== Daphnia magna APZ42_014917 (Glutathione S-transferase kappa) ==

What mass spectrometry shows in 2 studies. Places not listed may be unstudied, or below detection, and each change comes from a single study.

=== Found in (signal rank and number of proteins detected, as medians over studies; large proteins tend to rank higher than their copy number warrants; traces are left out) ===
- gut — #1500 of 5000 (1 study)
- whole organism — #1300 of 2300 (1 study)
- whole body — #2500 of 4400 (1 study)